**Ust – Uronyl 2-sulfotransferase in Mus musculus**

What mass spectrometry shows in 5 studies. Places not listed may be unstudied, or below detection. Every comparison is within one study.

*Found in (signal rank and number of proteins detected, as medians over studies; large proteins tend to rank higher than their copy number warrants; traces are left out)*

- GT1-7 cells — no. 2900 of 4200 (1 study)
- hippocampal neurons — no. 5000 of 8000 (1 study)
- brain — no. 5600 of 9400 (1 study)

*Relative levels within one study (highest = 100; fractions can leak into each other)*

- fractions of 4T1 cells: motile vesicles 100, 2800 g pellet 54, small extracellular vesicles 27, large extracellular vesicles 18, down to blebbisomes 12

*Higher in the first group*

- hippocampus of 10-week-old male mice | CMTR1 conditional knockout (Emx1-Cre) vs wild type | 1.5-fold (n=4)

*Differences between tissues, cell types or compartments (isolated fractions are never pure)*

- extracellular vesicles from mouse 4T1 breast cancer cells | MoVes vs small EVs | 4.2-fold higher (n=3)
- extracellular vesicles from mouse 4T1 breast cancer cells | MoVes vs large EVs | 4.6-fold higher (n=3)